## LOC108699999 (Filamin-A isoform X1) in Xenopus laevis

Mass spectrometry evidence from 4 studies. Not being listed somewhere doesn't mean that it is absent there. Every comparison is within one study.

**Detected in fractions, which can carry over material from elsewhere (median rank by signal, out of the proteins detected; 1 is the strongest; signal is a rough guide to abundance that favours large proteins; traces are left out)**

* egg extract, chromatin — #12 of 840 (2 studies, 4 to 21)
* egg extract, sucrose gradient fraction — #160 of 2000 (1 study)

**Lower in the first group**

* Rev1 depletion vs mock depletion, on UV-C treated sperm chromatin [chromatin-bound proteins from sperm chromatin incubated in Xenopus laevis egg extract]: 4.2× (n=4)

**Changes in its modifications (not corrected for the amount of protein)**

* S1080 phosphorylation (A0A8J1LP05): Gwl depletion vs control antibody, 4 h after germinal vesicle breakdown [progesterone-matured Xenopus laevis oocytes injected with HA-TRIM21 mRNA]: 21× lower (n=5)
* S1532 phosphorylation (A0A8J1LP05): Gwl depletion vs control antibody, 4 h after germinal vesicle breakdown [progesterone-matured Xenopus laevis oocytes injected with HA-TRIM21 mRNA]: 28× lower (n=5)